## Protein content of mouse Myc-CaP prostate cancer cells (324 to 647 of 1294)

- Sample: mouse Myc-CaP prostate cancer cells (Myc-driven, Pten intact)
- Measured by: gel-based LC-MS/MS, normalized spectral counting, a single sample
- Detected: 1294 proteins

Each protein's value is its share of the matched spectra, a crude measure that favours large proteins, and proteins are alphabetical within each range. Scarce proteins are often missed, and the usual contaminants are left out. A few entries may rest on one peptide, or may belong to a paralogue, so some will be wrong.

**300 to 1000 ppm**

| gene | accession | protein |
| --- | --- | --- |
| Abcf1 | Q5RL55 | ATP-binding cassette, sub-family F (GCN20), member 1 |
| Acaca | Q5SWU9 | Acetyl-CoA carboxylase 1 |
| Acadl | P51174 | Long-chain specific acyl-CoA dehydrogenase, mitochondrial |
| Acadm | P45952 | Medium-chain specific acyl-CoA dehydrogenase, mitochondrial |
| Acat1 | Q8QZT1 | Acetyl-CoA acetyltransferase, mitochondrial |
| Aco1 | P28271 | Cytoplasmic aconitate hydratase |
| Aco2 | Q99KI0 | Aconitate hydratase, mitochondrial |
| Acot1 | O55137 | Acyl-coenzyme A thioesterase 1 |
| Acot9 | Q9R0X4 | Acyl-coenzyme A thioesterase 9, mitochondrial |
| Acp1 | Q9D358 | Low molecular weight phosphotyrosine protein phosphatase |
| Acsl1 | P41216 | Long-chain-fatty-acid--CoA ligase 1 |
| Actr3 | Q99JY9 | Actin-related protein 3 |
| Adsl | P54822 | Adenylosuccinate lyase |
| Adss2 | P46664 | Adenylosuccinate synthetase isozyme 2 |
| Aifm1 | Q9Z0X1 | Apoptosis-inducing factor 1, mitochondrial |
| Aimp2 | Q8R010 | Aminoacyl tRNA synthase complex-interacting multifunctional protein 2 |
| Ak2 | Q9WTP6 | Adenylate kinase 2, mitochondrial |
| Aldh18a1 | Q9Z110 | Delta-1-pyrroline-5-carboxylate synthase |
| Aldh2 | P47738 | Aldehyde dehydrogenase, mitochondrial |
| Ampd3 | O08739 | AMP deaminase 3 |
| Anp32e | P97822 | Acidic leucine-rich nuclear phosphoprotein 32 family member E |
| Anxa4 | P97429 | Annexin A4 |
| Anxa6 | P14824 | Annexin A6 |
| Ap1b1 | O35643 | AP-1 complex subunit beta-1 |
| Ar | P19091 | Androgen receptor |
| Arcn1 | Q5XJY5 | Coatomer subunit delta |
| Arf2 | Q8BSL7 | ADP-ribosylation factor 2 |
| Arf4 | P61750 | ADP-ribosylation factor 4 |
| Arl3 | Q9WUL7 | ADP-ribosylation factor-like protein 3 |
| Arpc3 | Q9JM76 | Actin-related protein 2/3 complex subunit 3 |
| Asns | Q3TV20 | Asparagine synthetase |
| Atox1 | O08997 | Copper transport protein ATOX1 |
| Atp13a1 | Q9EPE9 | Endoplasmic reticulum transmembrane helix translocase |
| Atp1b1 | P14094 | Sodium/potassium-transporting ATPase subunit beta-1 |
| Atp2a2 | O55143 | Sarcoplasmic/endoplasmic reticulum calcium ATPase 2 |
| Atp5f1c | Q91VR2 | ATP synthase F(1) complex subunit gamma, mitochondrial |
| Atp5me | Q06185 | ATP synthase F(0) complex subunit e, mitochondrial |
| Atp5mg | Q9CPQ8 | ATP synthase F(0) complex subunit g, mitochondrial |
| Atp5pb | Q9CQQ7 | ATP synthase peripheral stalk subunit b, mitochondrial |
| Atp5pd | Q9DCX2 | ATP synthase peripheral stalk subunit d, mitochondrial |
| Atp6v1a | P50516 | V-type proton ATPase catalytic subunit A |
| Atxn10 | P28658 | Ataxin-10 |
| Bag6 | Q9Z1R2 | Large proline-rich protein BAG6 |
| Bax | Q07813 | Apoptosis regulator BAX |
| Bsg | P18572 | Basigin |
| Cap1 | P40124 | Adenylyl cyclase-associated protein 1 |
| Cdk1 | P11440 | Cyclin-dependent kinase 1 |
| Chd4 | Q6PDQ2 | Chromodomain-helicase-DNA-binding protein 4 |
| Ckap5 | A2AGT5 | Cytoskeleton-associated protein 5 |
| Cldn3 | Q9Z0G9 | Claudin-3 |
| Clic1 | Q9Z1Q5 | Chloride intracellular channel protein 1 |
| Cluh | Q5SW19 | Clustered mitochondria protein homolog |
| Cnot1 | B2RXR3 | Cnot1 protein |
| Copb2 | O55029 | Coatomer subunit beta' |
| Cox6b1 | P56391 | Cytochrome c oxidase subunit 6B1 |
| Ctnnd1 | G3X9V2 | Catenin (Cadherin associated protein), delta 1, isoform CRA_a |
| Ctps1 | P70698 | CTP synthase 1 |
| Cyb5r3 | Q9CY59 | NADH-cytochrome b5 reductase |
| Cycs | P62897 | Cytochrome c, somatic |
| Cyfip1 | Q7TMB8 | Cytoplasmic FMR1-interacting protein 1 |
| D3YTY6 | D3YTY6 | Protein Gm6096 |
| D3YVN7 | D3YVN7 | Elongation factor Tu |
| Dbi | P31786 | Acyl-CoA-binding protein |
| Dctn1 | O08788 | Dynactin subunit 1 |
| Ddost | O54734 | Dolichyl-diphosphooligosaccharide--protein glycosyltransferase 48 kDa subunit |
| Ddt | O35215 | D-dopachrome decarboxylase |
| Ddx1 | Q91VR5 | ATP-dependent RNA helicase DDX1 |
| Ddx21 | Q6PCP0 | DEAD (Asp-Glu-Ala-Asp) box polypeptide 21 |
| Ddx39a | Q8VDW0 | ATP-dependent RNA helicase DDX39A |
| Ddx39b | Q9Z1N5 | Spliceosome RNA helicase Ddx39b |
| Ddx42 | Q810A7 | ATP-dependent RNA helicase DDX42 |
| Ddx6 | P54823 | Probable ATP-dependent RNA helicase DDX6 |
| Dhx15 | O35286 | ATP-dependent RNA helicase DHX15 |
| Dlat | Q8BMF4 | Dihydrolipoyllysine-residue acetyltransferase component of pyruvate dehydrogenase complex, mitochondrial |
| Dnaja2 | Q9QYJ0 | DnaJ homolog subfamily A member 2 |
| Dnm2 | P39054 | Dynamin-2 |
| Dnmt1 | P13864 | DNA (cytosine-5)-methyltransferase 1 |
| Echs1 | Q8BH95 | Enoyl-CoA hydratase, mitochondrial |
| Ecpas | Q6PDI5 | Proteasome adapter and scaffold protein ECM29 |
| Edc4 | G5E896 | Enhancer of mRNA decapping 4, isoform CRA_b |
| Edf1 | Q9JMG1 | Endothelial differentiation-related factor 1 |
| Eef1b | O70251 | Elongation factor 1-beta |
| Eif2a | Q8BJW6 | Eukaryotic translation initiation factor 2A |
| Eif2s1 | Q6ZWX6 | Eukaryotic translation initiation factor 2 subunit 1 |
| Eif2s3x | Q9Z0N1 | Eukaryotic translation initiation factor 2 subunit 3, X-linked |
| Eif3f | Q9DCH4 | Eukaryotic translation initiation factor 3 subunit F |
| Eif4a2 | E9Q561 | Eukaryotic initiation factor 4A-II |
| Eif4a3 | Q91VC3 | Eukaryotic initiation factor 4A-III |
| Eif4g2 | A0JNY7 | Eukaryotic translation initiation factor 4, gamma 2 |
| Eif4g3 | Q80XI3 | Eukaryotic translation initiation factor 4 gamma 3 |
| Eif4h | Q9WUK2 | Eukaryotic translation initiation factor 4H |
| Eif5 | P59325 | Eukaryotic translation initiation factor 5 |
| Eif5b | Q05D44 | Eukaryotic translation initiation factor 5B |
| Elob | P62869 | Elongin-B |
| Eppk1 | Q8R0W0 | Epiplakin |
| Erlin2 | Q8BFZ9 | Erlin-2 |
| Ero1a | Q8R180 | ERO1-like protein alpha |
| Esyt1 | Q3U7R1 | Extended synaptotagmin-1 |
| Etfa | Q99LC5 | Electron transfer flavoprotein subunit alpha, mitochondrial |
| Etfb | Q9DCW4 | Electron transfer flavoprotein subunit beta |
| Ewsr1 | Q61545 | RNA-binding protein EWS |
| FAM120A | Q6A0A9 | Constitutive coactivator of PPAR-gamma-like protein 1 |
| Fam162a | Q9D6U8 | Protein FAM162A |
| Far1 | Q922J9 | Fatty acyl-CoA reductase 1 |
| Farsa | Q8C0C7 | Phenylalanine--tRNA ligase alpha subunit |
| Farsb | Q9WUA2 | Phenylalanine--tRNA ligase beta subunit |
| Fh | P97807 | Fumarate hydratase, mitochondrial |
| Fkbp3 | Q62446 | Peptidyl-prolyl cis-trans isomerase FKBP3 |
| Fkbp4 | P30416 | Peptidyl-prolyl cis-trans isomerase FKBP4 |
| Fkbp5 | Q64378 | Peptidyl-prolyl cis-trans isomerase FKBP5 |
| Fubp1 | Q0P6B2 | Far upstream element (FUSE) binding protein 1 |
| Gls | D3Z7P3 | Glutaminase kidney isoform, mitochondrial |
| Gm20431 | E9PY39 | Protein Gm20431 |
| Gm2a | Q60648 | Ganglioside GM2 activator |
| Gmps | Q3THK7 | GMP synthase [glutamine-hydrolyzing] |
| Got1 | P05201 | Aspartate aminotransferase, cytoplasmic |
| Gstm1 | P10649 | Glutathione S-transferase Mu 1 |
| H1-1 | P43275 | Histone H1.1 |
| H1-5 | P43276 | Histone H1.5 |
| H3-5 | P02301 | Histone H3.3C |
| Hadhb | Q99JY0 | Trifunctional enzyme subunit beta, mitochondrial |
| Hars1 | Q61035 | Histidine--tRNA ligase, cytoplasmic |
| Hcfc1 | Q61191 | Host cell factor 1 |
| Hint1 | P70349 | Adenosine 5'-monophosphoramidase HINT1 |
| Hnrnpa2b1 | O88569 | Heterogeneous nuclear ribonucleoproteins A2/B1 |
| Hnrnpab | Q99020 | Heterogeneous nuclear ribonucleoprotein A/B |
| Hnrnpd | G3X9W0 | Heterogeneous nuclear ribonucleoprotein D, isoform CRA_a |
| Hnrnpk | Q8BT23 | Heterogeneous nuclear ribonucleoprotein K |
| Hnrnpm | Q9D0E1 | Heterogeneous nuclear ribonucleoprotein M |
| Hsd17b11 | Q9EQ06 | Estradiol 17-beta-dehydrogenase 11 |
| Hsd17b4 | P51660 | Peroxisomal multifunctional enzyme type 2 |
| Htra1 | Q9R118 | Serine protease HTRA1 |
| Huwe1 | Q4JG03 | Mcl-1 ubiquitin ligase |
| Idh3a | Q9D6R2 | Isocitrate dehydrogenase [NAD] subunit alpha, mitochondrial |
| Ipo7 | Q9EPL8 | Importin-7 |
| Ipo9 | Q4G0B8 | Importin 9 |
| Iqgap2 | B9EKK3 | IQ motif containing GTPase activating protein 2 |
| Isg20 | Q4FK39 | Interferon-stimulated protein, isoform CRA_b |
| Isyna1 | Q9JHU9 | Inositol-3-phosphate synthase 1 |
| Itgb3 | O54890 | Integrin beta-3 |
| Kars1 | Q99MN1 | Lysine--tRNA ligase |
| Kif5a | P33175 | Kinesin heavy chain isoform 5A |
| Ktn1 | Q61595 | Kinectin |
| Lgals3 | P16110 | Galectin-3 |
| Lmnb1 | P14733 | Lamin-B1 |
| Lmo7 | A0T1J8 | LIM domain only 7 |
| Lnpep | Q8C129 | Leucyl-cystinyl aminopeptidase |
| Lpp | Q8BFW7 | Lipoma-preferred partner homolog |
| Lrba | Q9ESE1 | Lipopolysaccharide-responsive and beige-like anchor protein |
| Lrrc40 | Q9CRC8 | Leucine-rich repeat-containing protein 40 |
| Lrrc59 | Q922Q8 | Leucine-rich repeat-containing protein 59 |
| Manf | Q80ZP8 | Armet protein |
| Mcm5 | P49718 | DNA replication licensing factor MCM5 |
| Mcm7 | Q61881 | DNA replication licensing factor MCM7 |
| Mrpl12 | Q9DB15 | Large ribosomal subunit protein bL12m |
| Msh2 | P43247 | DNA mismatch repair protein Msh2 |
| Msh6 | P54276 | DNA mismatch repair protein Msh6 |
| Mtpn | P62774 | Myotrophin |
| Myl9 | Q9CQ19 | Myosin regulatory light polypeptide 9 |
| Naca | P70670 | Nascent polypeptide-associated complex subunit alpha, muscle-specific form |
| Nampt | Q99KQ4 | Nicotinamide phosphoribosyltransferase |
| Nap1l1 | P28656 | Nucleosome assembly protein 1-like 1 |
| Ncapd2 | Q8K2Z4 | Condensin complex subunit 1 |
| Ncapg | E9PWG6 | Protein Ncapg |
| Ndufa4 | Q62425 | Cytochrome c oxidase subunit NDUFA4 |
| Nemf | Q8CCP0 | Ribosome quality control complex subunit NEMF |
| Niban1 | Q3UW53 | Protein Niban 1 |
| Nomo1 | Q6GQT9 | BOS complex subunit NOMO1 |
| Nono | Q99K48 | Non-POU domain-containing octamer-binding protein |
| Nsun2 | Q1HFZ0 | RNA cytosine C(5)-methyltransferase NSUN2 |
| Nudcd2 | Q9CQ48 | NudC domain-containing protein 2 |
| Nup155 | Q99P88 | Nuclear pore complex protein Nup155 |
| Oat | P29758 | Ornithine aminotransferase, mitochondrial |
| Ogdh | Q60597 | 2-oxoglutarate dehydrogenase complex component E1 |
| Oxct1 | Q3UK61 | Succinyl-CoA:3-ketoacid-coenzyme A transferase |
| Pa2g4 | P50580 | Proliferation-associated protein 2G4 |
| Pacsin2 | Q9WVE8 | Protein kinase C and casein kinase substrate in neurons protein 2 |
| Pck2 | Q8BH04 | Phosphoenolpyruvate carboxykinase [GTP], mitochondrial |
| Pdcd5 | P56812 | Programmed cell death protein 5 |
| Pdhb | Q9D051 | Pyruvate dehydrogenase E1 component subunit beta, mitochondrial |
| Pdlim5 | Q8CI51 | PDZ and LIM domain protein 5 |
| Pfdn2 | O70591 | Prefoldin subunit 2 |
| Pgls | Q9CQ60 | 6-phosphogluconolactonase |
| Pin1 | Q9QUR7 | Peptidyl-prolyl cis-trans isomerase NIMA-interacting 1 |
| Pitrm1 | Q8K411 | Presequence protease, mitochondrial |
| Plin3 | Q9DBG5 | Perilipin-3 |
| Ppa1 | Q9D819 | Inorganic pyrophosphatase |
| Ppid | Q9CR16 | Peptidyl-prolyl cis-trans isomerase D |
| Prdx3 | P20108 | Thioredoxin-dependent peroxide reductase, mitochondrial |
| Prdx5 | P99029 | Peroxiredoxin-5, mitochondrial |
| Prep | Q9QUR6 | Prolyl endopeptidase |
| Prkcsh | O08795 | Glucosidase 2 subunit beta |
| Prpf8 | Q99PV0 | Pre-mRNA-processing-splicing factor 8 |
| Prps1l3 | G3UXL2 | Protein Prps1l3 |
| Psma1 | Q9R1P4 | Proteasome subunit alpha type-1 |
| Psma4 | Q9R1P0 | Proteasome subunit alpha type-4 |
| Psma6 | Q9QUM9 | Proteasome subunit alpha type-6 |
| Psmb4 | P99026 | Proteasome subunit beta type-4 |
| Psmb5 | O55234 | Proteasome subunit beta type-5 |
| Psmb6 | Q60692 | Proteasome subunit beta type-6 |
| Psmc2 | P46471 | 26S proteasome regulatory subunit 7 |
| Psmc3 | O88685 | 26S proteasome regulatory subunit 6A |
| Psmc5 | Q8K1K2 | 26S protease regulatory subunit 8 |
| Psmd12 | Q9D8W5 | 26S proteasome non-ATPase regulatory subunit 12 |
| Psmd13 | Q9WVJ2 | 26S proteasome non-ATPase regulatory subunit 13 |
| Psmd7 | P26516 | 26S proteasome non-ATPase regulatory subunit 7 |
| Psme1 | P97371 | Proteasome activator complex subunit 1 |
| Ptges3 | Q9R0Q7 | Prostaglandin E synthase 3 |
| Q3UKW2 | Q3UKW2 | Calmodulin |
| Rab11b | P46638 | Ras-related protein Rab-11B |
| Rab5c | P35278 | Ras-related protein Rab-5C |
| Ranbp1 | P34022 | Ran-specific GTPase-activating protein |
| Ranbp2 | Q9ERU9 | E3 SUMO-protein ligase RanBP2 |
| Rasl2-9 | Q61820 | GTP-binding nuclear protein Ran, testis-specific isoform |
| Rbbp7 | Q60973 | Histone-binding protein RBBP7 |
| Reep5 | Q5QGU0 | Receptor expression-enhancing protein |
| Rnh1 | Q91VI7 | Ribonuclease inhibitor |
| Rpl10l | P86048 | Large ribosomal subunit protein uL16-like |
| Rpl14 | Q9CR57 | Large ribosomal subunit protein eL14 |
| Rpl15 | Q3U7D2 | Ribosomal protein L15 |
| Rpl21 | O09167 | Large ribosomal subunit protein eL21 |
| Rpl22 | P67984 | Large ribosomal subunit protein eL22 |
| Rpl22l1 | Q9D7S7 | Ribosomal protein eL22-like 1 |
| Rpl27a | P14115 | Large ribosomal subunit protein uL15 |
| Rpl29 | P47915 | Large ribosomal subunit protein eL29 |
| Rpl35 | Q6ZWV7 | Large ribosomal subunit protein uL29 |
| Rpl37a | Q5M9N6 | Rpl37a protein |
| Rpl9 | P51410 | Large ribosomal subunit protein uL6 |
| Rplp2 | P99027 | Large ribosomal subunit protein P2 |
| Rps21 | Q9CQR2 | Small ribosomal subunit protein eS21 |
| Rps24 | Q9DCA4 | 40S ribosomal protein S24 |
| Rps8 | Q5M9L9 | 40S ribosomal protein S8 |
| Rtn4 | Q99P72 | Reticulon-4 |
| Ruvbl1 | P60122 | RuvB-like 1 |
| Ruvbl2 | Q9WTM5 | RuvB-like 2 |
| S100a11 | P50543 | Protein S100-A11 |
| Sars1 | P26638 | Serine--tRNA ligase, cytoplasmic |
| Scp2 | P32020 | Sterol carrier protein 2 |
| Sec23ip | Q4G0C0 | Sec23 interacting protein |
| Sec24c | Q8CGF4 | Sec24 related gene family, member C (S. cerevisiae) |
| Septin11 | Q8C1B7 | Septin-11 |
| Septin2 | P42208 | Septin-2 |
| Septin7 | O55131 | Septin-7 |
| Serbp1 | Q9CY58 | SERPINE1 mRNA-binding protein 1 |
| Serpinb6 | Q60854 | Serpin B6 |
| Sf3a1 | Q8K4Z5 | Splicing factor 3A subunit 1 |
| Sf3b1 | Q99NB9 | Splicing factor 3B subunit 1 |
| Sf3b2 | Q3UJB0 | Splicing factor 3B subunit 2 |
| Shmt1 | P50431 | Serine hydroxymethyltransferase, cytosolic |
| Slc25a12 | Q8BH59 | Electrogenic aspartate/glutamate antiporter SLC25A12, mitochondrial |
| Slc25a13 | Q9QXX4 | Electrogenic aspartate/glutamate antiporter SLC25A13, mitochondrial |
| Smc4 | Q8CG47 | Structural maintenance of chromosomes protein 4 |
| Smchd1 | Q6P5D8 | Structural maintenance of chromosomes flexible hinge domain-containing protein 1 |
| Snrpd3 | Q91VM2 | Small nuclear ribonucleoprotein D3 |
| Snx12 | Q3TGS7 | Sorting nexin 12, isoform CRA_b |
| Sorbs2 | Q3UTJ2 | Sorbin and SH3 domain-containing protein 2 |
| Spr | Q64105 | Sepiapterin reductase |
| Srm | Q64674 | Spermidine synthase |
| Srp68 | Q8BMA6 | Signal recognition particle subunit SRP68 |
| Srrt | Q99MR6 | Serrate RNA effector molecule homolog |
| Ssb | P32067 | Lupus La protein homolog |
| Ssbp1 | Q8R2K3 | Single-stranded DNA-binding protein |
| Ssr4 | Q62186 | Translocon-associated protein subunit delta |
| St13 | Q99L47 | Hsc70-interacting protein |
| Sumo2 | H7BWX9 | Small ubiquitin-related modifier 2 |
| Syncrip | Q7TMK9 | Heterogeneous nuclear ribonucleoprotein Q |
| Taldo1 | Q93092 | Transaldolase |
| Tardbp | Q921F2 | TAR DNA-binding protein 43 |
| Tbca | P48428 | Tubulin-specific chaperone A |
| Tgm2 | P21981 | Protein-glutamine gamma-glutamyltransferase 2 |
| Them6 | Q80ZW2 | Protein THEM6 |
| Tln2 | Q71LX4 | Talin-2 |
| Tmod3 | Q9JHJ0 | Tropomodulin-3 |
| Tmpo | Q61029 | Lamina-associated polypeptide 2, isoforms beta/delta/epsilon/gamma |
| Tnpo1 | Q8BFY9 | Transportin-1 |
| Tpm4 | Q6IRU2 | Tropomyosin alpha-4 chain |
| Txndc5 | Q91W90 | Thioredoxin domain-containing protein 5 |
| Uba2 | Q9Z1F9 | SUMO-activating enzyme subunit 2 |
| Ubap2l | Q80X50 | Ubiquitin-associated protein 2-like |
| Ube2v2 | Q9D2M8 | Ubiquitin-conjugating enzyme E2 variant 2 |
| Ubl4a | P21126 | Ubiquitin-like protein 4A |
| Ubqln2 | Q9QZM0 | Ubiquilin-2 |
| Uggt1 | Q6P5E4 | UDP-glucose:glycoprotein glucosyltransferase 1 |
| Umps | P13439 | Uridine 5'-monophosphate synthase |
| Uqcrc1 | Q9CZ13 | Cytochrome b-c1 complex subunit 1, mitochondrial |
| Uqcrc2 | Q9DB77 | Cytochrome b-c1 complex subunit 2, mitochondrial |
| Usp5 | P56399 | Ubiquitin carboxyl-terminal hydrolase 5 |
| Vdac2 | Q60930 | Non-selective voltage-gated ion channel VDAC2 |
| Wdr1 | O88342 | WD repeat-containing protein 1 |
| Xrn2 | Q9DBR1 | 5'-3' exoribonuclease 2 |
| Yars1 | Q91WQ3 | Tyrosine--tRNA ligase, cytoplasmic |
| Ybx1 | P62960 | Y-box-binding protein 1 |
| Ybx3 | Q61478 | DbpA murine homologue |

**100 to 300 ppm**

| gene | accession | protein name |
| --- | --- | --- |
| Abcb1b | P06795 | ATP-dependent translocase ABCB1 |
| Acad9 | Q8JZN5 | Complex I assembly factor ACAD9, mitochondrial |
| Afdn | Q9QZQ1 | Afadin |
| Akr1b8 | P45377 | Aldose reductase-related protein 2 |
| Atp6v1b2 | P62814 | V-type proton ATPase subunit B, brain isoform |
| Cops4 | O88544 | COP9 signalosome complex subunit 4 |
| Eml4 | Q3UMY5 | Echinoderm microtubule-associated protein-like 4 |
| Fis1 | G3X9U9 | Fission 1 (Mitochondrial outer membrane) homolog (Yeast), isoform CRA_c |
| Flii | Q9JJ28 | Protein flightless-1 homolog |
| Galk1 | Q80UL3 | Galactokinase 1 |
| Luc7l2 | Q7TNC4 | Putative RNA-binding protein Luc7-like 2 |
| Map1s | Q8C052 | Microtubule-associated protein 1S |
| Mapk1 | P63085 | Mitogen-activated protein kinase 1 |
| Nap1l4 | B7ZNL2 | Nap1l4 protein |
| Ndufs1 | Q91VD9 | NADH-ubiquinone oxidoreductase 75 kDa subunit, mitochondrial |
| Nsfl1c | Q9CZ44 | NSFL1 cofactor p47 |
| Nudc | O35685 | Nuclear migration protein nudC |
| Nup93 | Q8BJ71 | Nuclear pore complex protein Nup93 |
| Ola1 | Q9CZ30 | Obg-like ATPase 1 |
| Padi2 | Q08642 | Protein-arginine deiminase type-2 |
| Pafah1b2 | Q61206 | Platelet-activating factor acetylhydrolase IB subunit alpha2 |
| Pdha1 | P35486 | Pyruvate dehydrogenase E1 component subunit alpha, somatic form, mitochondrial |
| Plcb3 | P51432 | 1-phosphatidylinositol 4,5-bisphosphate phosphodiesterase beta-3 |
| Ptrh2 | Q8R2Y8 | Peptidyl-tRNA hydrolase 2, mitochondrial |
| Rab14 | Q50HX3 | RAB14 protein variant |
| Rpl13a | P19253 | Large ribosomal subunit protein uL13 |
| Rtcb | Q99LF4 | RNA-splicing ligase RtcB homolog |
| Sh3bgrl | Q9JJU8 | Adapter Sh3bgrl |
| Srsf6 | Q3TWW8 | Serine/arginine-rich splicing factor 6 |
| Tcerg1 | Q8CGF7 | Transcription elongation regulator 1 |
| Uqcrq | Q9CQ69 | Cytochrome b-c1 complex subunit 8 |